== TCDM_09531, Hydroxymethylglutaryl-coenzyme A synthase N-terminal domain-containing protein in Trypanosoma cruzi [V5B9Q1] ==

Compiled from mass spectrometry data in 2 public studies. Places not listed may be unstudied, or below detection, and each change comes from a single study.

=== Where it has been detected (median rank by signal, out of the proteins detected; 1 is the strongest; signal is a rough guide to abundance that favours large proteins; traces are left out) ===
* cultured cells	rank 48 of 3400 (2 studies, 46 to 49)
* cultured cells (Trypanosoma cruzi with Rattus norvegicus)	rank 470 of 3100 (1 study)

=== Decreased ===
* metacyclic trypomastigotes vs epimastigotes — Trypanosoma cruzi Sylvio X10 metacyclic trypomastigotes purified from culture vs Trypanosoma cruzi Sylvio X10 epimastigotes from axenic culture — 1.8x (n=4)
* amastigotes vs epimastigotes — Trypanosoma cruzi Sylvio X10 amastigotes purified from infected H9-C2 cardiomyocyte cultures vs Trypanosoma cruzi Sylvio X10 epimastigotes from axenic culture — 4x (n=4)
* cell-derived trypomastigotes vs epimastigotes — Trypanosoma cruzi Sylvio X10 cell culture-derived trypomastigotes from infected H9-C2 cardiomyocyte cultures vs Trypanosoma cruzi Sylvio X10 epimastigotes from axenic culture — 2.6x (n=4)